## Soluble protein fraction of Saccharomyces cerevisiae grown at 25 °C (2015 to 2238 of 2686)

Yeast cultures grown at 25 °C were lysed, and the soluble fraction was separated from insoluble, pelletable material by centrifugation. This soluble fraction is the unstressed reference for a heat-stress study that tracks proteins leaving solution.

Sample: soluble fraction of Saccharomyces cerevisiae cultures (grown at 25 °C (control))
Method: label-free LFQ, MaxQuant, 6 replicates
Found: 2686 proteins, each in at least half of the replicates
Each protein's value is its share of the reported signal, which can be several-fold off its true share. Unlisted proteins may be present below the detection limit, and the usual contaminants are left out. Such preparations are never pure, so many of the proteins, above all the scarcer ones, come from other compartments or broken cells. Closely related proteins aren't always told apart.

symbol	abundance (ppm)	annotated_in
PIH1	6.1	cytoplasm and nucleus
FOL1	6.1	mitochondrion
VOA1	6	vacuole and endoplasmic reticulum
SOV1	6	mitochondrion
YHM2	6	mitochondrion
TPT1	6	
COY1	6	Golgi
YAT2	6	cytoplasm
SDH7	6	mitochondrion
POL2	6	nucleus
GLG1	6	cytoplasm and vacuole
ICL1	6	cytoplasm and secreted
RPO41	6	mitochondrion
NDC1	5.9	nucleus and nuclear pore complex
SDS3	5.9	nucleus
AGE2	5.9	cytoplasm and Golgi
HST2	5.9	cytoplasm and nucleus
UBX3	5.9	cytoplasm
PBP2	5.9	nucleus
SMB1	5.9	nucleus and cytoplasm
RUD3	5.9	Golgi
TY1B-PR3	5.9	cytoplasm and nucleus
ARA2	5.9	
PKC1	5.9	
PEP1	5.8	Golgi and prevacuolar compartment membrane
YJU3	5.8	lipid droplet and cytoplasm
XKS1	5.8	cytoplasm
TYW1	5.7	endoplasmic reticulum
RKM3	5.7	nucleus
UTP23	5.7	mitochondrion and nucleus
FYV8	5.7	
MET3	5.7	cytoplasm
RPL26B	5.7	cytoplasm
FET5	5.7	cell membrane
TRE1	5.7	cell membrane
RSC30	5.6	nucleus
WHI4	5.6	cytoplasm
PUS9	5.6	mitochondrion
CKA1	5.6	
MRPL7	5.6	mitochondrion
MRPL3	5.6	mitochondrion
MTR3	5.6	cytoplasm and nucleus
FLC3	5.5	endoplasmic reticulum
ADI1	5.5	cytoplasm and nucleus
YBR062C	5.5	
DAS2	5.5	cytoplasm and nucleus
SIW14	5.5	cytoplasm
EMP46	5.5	Golgi and endoplasmic reticulum
SEC72	5.4	cytoplasm
CLP1	5.4	nucleus
MUD2	5.4	
ADD37	5.4	cytoplasm
RCY1	5.3	cytoplasm and bud neck
TTI1	5.3	cytoplasm and nucleus
TIP41	5.3	cytoplasm and nucleus
ALK1	5.3	
RGP1	5.3	Golgi
TGL3	5.3	lipid droplet
URB2	5.3	nucleus and nucleolus
SMD3	5.3	cytoplasm and cytosol
TMA17	5.3	cytoplasm and nucleus
APM1	5.3	cytoplasmic vesicle and clathrin-coated vesicle membrane
PFA3	5.3	vacuole
BOL3	5.3	mitochondrion
CDC43	5.3	cytoplasm
TOM20	5.2	mitochondrion
RSC3	5.2	nucleus
RMD1	5.2	cytoplasm
SIP1	5.1	cytoplasm and vacuole
VPS27	5.1	endosome membrane
SUA7	5.1	nucleus
LRP1	5.1	nucleus
MRPL4	5.1	mitochondrion
EXG2	5.1	cell membrane
ALF1	5.1	cytoplasm and cytoskeleton
BNI4	5	
TRS33	5	Golgi and endoplasmic reticulum
GNP1	5	mitochondrion
MPE1	5	nucleus
RXT2	5	nucleus
PGA3	5	cell membrane and endoplasmic reticulum
MCT1	5	mitochondrion
MOT2	5	cytoplasm and nucleus
UBX7	5	endoplasmic reticulum
STE50	4.9	
KEL2	4.9	
RRP43	4.9	cytoplasm and nucleus
YFR018C	4.9	
RRT2	4.9	cytoplasm and endosome
NHA1	4.9	cell membrane
AST1	4.9	cell membrane and membrane raft
SNX3	4.9	cytoplasm and Golgi
USE1	4.9	endoplasmic reticulum
HSH155	4.9	nucleus
RFC5	4.9	nucleus
SNU66	4.8	nucleus
RSM22	4.8	mitochondrion
SSO2	4.8	membrane
MRPL40	4.8	mitochondrion
FAD1	4.8	cytoplasm
PET123	4.7	mitochondrion
YCK2	4.7	cell membrane
YMR087W	4.7	
TRM12	4.7	cytoplasm
DCR2	4.7	cytoplasm
RXT3	4.6	nucleus
MSB2	4.6	cell membrane
FAA3	4.6	cell membrane
MMR1	4.6	bud tip and bud neck
SNX4	4.6	cytoplasm and cytosol
UTH1	4.6	mitochondrion and secreted
VAM7	4.6	vacuole
SKG3	4.6	cytoplasm and bud neck
TOM40	4.6	mitochondrion
SRP40	4.6	
CIR2	4.5	mitochondrion
ECM21	4.5	cytoplasm
SEN1	4.5	nucleus
BEM3	4.5	cytoplasm
TFB1	4.5	nucleus
MRPL17	4.5	mitochondrion
LOT5	4.5	cytoplasm and nucleus
NGR1	4.4	
TFC4	4.4	nucleus
PPM1	4.4	
NCS2	4.4	cytoplasm
DPB2	4.4	cytoplasm and nucleus
RIM1	4.4	mitochondrion
KIN2	4.4	cytoplasm and cell membrane
GYL1	4.4	cytoplasm and bud
YNR021W	4.4	endoplasmic reticulum
GTR2	4.4	vacuole
YGR127W	4.3	
SPT7	4.3	nucleus
PEX6	4.3	cytoplasm and cytosol
APS2	4.3	cell membrane and membrane
RIM20	4.3	cytoplasm and nucleus
NAS2	4.3	
SPT15	4.3	nucleus
FMP25	4.3	mitochondrion
EMP24	4.3	endoplasmic reticulum and Golgi
GIM3	4.3	
RIM15	4.3	cytoplasm and nucleus
POP6	4.2	nucleus
YAT1	4.2	mitochondrion
BDP1	4.2	nucleus
RHO2	4.2	cell membrane
TFC1	4.2	nucleus
PFF1	4.2	vacuole
SWP82	4.2	nucleus
OTU2	4.2	
YDR248C	4.2	cytoplasm
AKR1	4.2	early endosome membrane and Golgi
UTP6	4.2	nucleus and nucleolus
COG3	4.2	Golgi
FAF1	4.2	nucleus and nucleolus
MRPL8	4.1	mitochondrion
NOP16	4.1	nucleus and nucleolus
DAM1	4.1	nucleus and cytoplasm
ERO1	4.1	endoplasmic reticulum
CDC14	4.1	nucleus and nucleolus
RPB11	4.1	nucleus
CDC39	4.1	cytoplasm and nucleus
EMC2	4.1	endoplasmic reticulum
RCN1	4.1	
SSF1	4.1	nucleus and nucleolus
COG6	4	Golgi
ORT1	4	mitochondrion
ABD1	4	nucleus
HSL7	4	bud neck
BRF1	4	nucleus
SMC1	4	nucleus and chromosome
BIO2	4	mitochondrion
MRPS18	4	mitochondrion
DIM1	4	cytoplasm and nucleus
KSP1	4	nucleus
DCW1	3.9	cell membrane
SRP101	3.9	endoplasmic reticulum
EXO84	3.9	cytoplasmic vesicle and secretory vesicle
CAB1	3.9	cytoplasm and nucleus
MSN2	3.9	cytoplasm and nucleus
YLH47	3.9	mitochondrion
SRB4	3.9	nucleus
IMP3	3.9	nucleus and nucleolus
SSK1	3.9	cytoplasm
MOD5	3.8	cytoplasm and mitochondrion
PRP6	3.8	nucleus
EPS1	3.8	endoplasmic reticulum
YAP3	3.8	cytoplasm and nucleus
VHS3	3.8	
MRPL49	3.8	mitochondrion
ABF2	3.8	mitochondrion and nucleus
HAL5	3.8	
HAA1	3.8	nucleus
PXL1	3.7	
EMP47	3.7	Golgi and endoplasmic reticulum
YIP5	3.7	membrane
AKL1	3.7	
LAA1	3.7	Golgi and cytoplasmic vesicle
YCR087C-A	3.7	nucleus and nucleolus
VID30	3.7	nucleus and cytoplasm
MED4	3.7	nucleus
BUD16	3.7	cytoplasm and nucleus
SAP1	3.7	
ZDS2	3.7	
NNR2	3.7	cytoplasm
MZM1	3.6	mitochondrion
GLG2	3.6	cytoplasm and vacuole
TAH1	3.6	cytoplasm and nucleus
ACS1	3.6	microsome and cytoplasm
SEF1	3.6	nucleus
YIP3	3.6	Golgi and peroxisome
UPF3	3.5	nucleus
GSF2	3.5	endoplasmic reticulum
MRF1	3.5	mitochondrion
YNL040W	3.5	
TOA2	3.5	cytoplasm and nucleus
PAH1	3.5	cytoplasm and nucleus
ZRC1	3.5	vacuole
RHB1	3.5	cell membrane
RAD9	3.5	nucleus
SNU71	3.5	cytoplasm and nucleus
RIC1	3.5	Golgi
PHO86	3.5	membrane